## Hsh2d, Hematopoietic SH2 domain-containing protein, Mus musculus

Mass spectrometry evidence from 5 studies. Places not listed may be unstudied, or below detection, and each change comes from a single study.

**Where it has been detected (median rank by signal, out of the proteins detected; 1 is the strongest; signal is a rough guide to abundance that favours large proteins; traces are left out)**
- cytotoxic T cells; no. 4600 of 6800 (2 studies, 4600 to 4700)
- B cells; no. 5100 of 7500 (1 study)

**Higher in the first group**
- Myc knockout vs control, in splenic follicular B cells from mice, sorted and activated in culture with anti-IgM and IL-4 for 24 h: 2.8× (n=3)

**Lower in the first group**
- activated vs naive, in primary B cells from mouse lymph nodes: 9.8× (n=3)
- TLR9 ligand added vs none, in wild-type B cells stimulated with anti-IgM and anti-CD40, in splenic CD23+ B cells from mice, purified and stimulated in vitro: 1.4× (n=4)
- TLR9 ligand added vs none, in Rock1 knockout B cells stimulated with anti-IgM and anti-CD40, in splenic CD23+ B cells from mice, purified and stimulated in vitro: 1.4× (n=4)
- anti-CD40 + IL-4 (40 h) vs naive, in B cells purified from lymph nodes of adult C57BL/6 mice: 2.4× (n=3)
- anti-IgM (40 h) vs naive, in B cells purified from lymph nodes of adult C57BL/6 mice: 1.7× (n=3)
- anti-IgM + anti-CD40 + IL-4 (40 h) vs naive, in B cells purified from lymph nodes of adult C57BL/6 mice: 1.7× (n=3)
- anti-IgM + IL-4 (40 h) vs naive, in B cells purified from lymph nodes of adult C57BL/6 mice: 2.4× (n=3)
- Compound 27 Elovl1 inhibitor (7 days) vs vehicle, in membrane fraction of bone marrow cells from INR leukemic mice co-cultured with bone marrow endothelial cells: 4.7× (n=3)